## OVOS1 (Ovostatin homolog 1) in Homo sapiens [Q6IE37]

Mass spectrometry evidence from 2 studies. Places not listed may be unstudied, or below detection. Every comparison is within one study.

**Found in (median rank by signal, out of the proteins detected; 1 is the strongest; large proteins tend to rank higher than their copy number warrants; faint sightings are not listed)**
LPS141 cells — no. 4000 of 8200 (1 study)
A431 cells — no. 3900 of 7900 (1 study)
iPSC-derived cardiomyocytes — no. 3600 of 6000 (1 study)
SK-MEL-2 cells — no. 4800 of 8000 (1 study)
SK-MEL-147 cells — no. 4800 of 8000 (1 study)

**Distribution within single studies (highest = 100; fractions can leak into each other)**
K562 cells 100, A431 cells 74, LPS141 cells 70, SK-MEL-2 cells 51, down to SK-MEL-147 cells 39